## FUNDC2, Uncharacterized protein, Gallus gallus

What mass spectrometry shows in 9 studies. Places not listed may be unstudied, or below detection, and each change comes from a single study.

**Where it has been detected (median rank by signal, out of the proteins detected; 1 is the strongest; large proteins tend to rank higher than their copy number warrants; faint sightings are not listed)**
- breast muscle; no. 720 of 1300 (1 study)
- chondrogenic micromass culture; no. 2100 of 5900 (1 study)
- liver; no. 2100 of 5300 (1 study)
- bursa of Fabricius (Gallus gallus with Reticuloendotheliosis virus); no. 2500 of 5600 (1 study)
- DT40 cells; no. 2800 of 6100 (1 study)
- brain; no. 3100 of 6300 (1 study)
- midbrain; no. 3400 of 5800 (1 study)

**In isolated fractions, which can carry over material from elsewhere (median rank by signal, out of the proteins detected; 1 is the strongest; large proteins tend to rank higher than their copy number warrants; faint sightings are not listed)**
- pectoralis major muscle, sarcoplasmic reticulum; no. 240 of 1700 (1 study)

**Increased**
- day 15 vs day 1 of chondrogenic culture, in chondrogenic micromass cultures from chicken embryonic limb bud chondroprogenitor cells: 2.2-fold (n=3)
- day 6 vs day 1 of chondrogenic culture, in chondrogenic micromass cultures from chicken embryonic limb bud chondroprogenitor cells: 1.7-fold (n=3)

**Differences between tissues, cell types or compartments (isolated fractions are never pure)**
- migrasomes (collagen) vs cell body, in Gallus gallus embryo cells: 2.1-fold higher (n=3)
- migrasomes (trypsin) vs cell body, in Gallus gallus embryo cells: 3-fold higher (n=2)